## Metabolites identified in feces of ApoE knockout mice

Feces were collected from mice lacking apolipoprotein E, a strain that develops high blood cholesterol and atherosclerosis. The mice were kept under normal oxygen or under hypoxia, and some also received antibiotics, which deplete the gut bacteria. Samples from all these conditions are considered together here.

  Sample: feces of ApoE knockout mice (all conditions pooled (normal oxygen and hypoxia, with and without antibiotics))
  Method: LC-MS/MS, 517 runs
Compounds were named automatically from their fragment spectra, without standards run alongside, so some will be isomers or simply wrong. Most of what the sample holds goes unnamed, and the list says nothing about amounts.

compound	runs_found_in
Phenylalanine	248/517
Tryptophan	182/517
Riboflavin	153/517
Lumichrome	89/517
12-Ketolithocholic acid	76/517
Dicoumaroylspermidine	38/517
N6-Succinyladenosine	30/517

Riboflavin appears alongside lumichrome, a breakdown product of it. 12-Ketolithocholic acid is a secondary bile acid, formed when gut bacteria modify bile acids made by the liver. Dicoumaroylspermidine is a plant compound that most likely comes from the chow or bedding rather than from the mouse.